Os03g0606200 protein (Os03g0606200), Oryza sativa

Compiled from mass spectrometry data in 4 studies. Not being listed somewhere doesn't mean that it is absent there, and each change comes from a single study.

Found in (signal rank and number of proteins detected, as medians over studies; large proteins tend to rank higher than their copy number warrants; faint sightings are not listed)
- seed; rank 450 of 6000 (1 study)
- leaf; rank 1300 of 7700 (2 studies, 1300 to 1400)
- seedling; rank 2600 of 4200 (1 study)

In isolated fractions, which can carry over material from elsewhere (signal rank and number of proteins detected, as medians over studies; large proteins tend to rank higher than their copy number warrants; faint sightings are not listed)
- shoot, extracellular vesicles (Oryza sativa with Rhizoctonia solani); rank 750 of 3300 (1 study)
- shoot, extracellular vesicles; rank 1000 of 3900 (1 study)

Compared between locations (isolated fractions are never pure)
- seed vs leaf — Oryza sativa — 4-fold higher (n=3)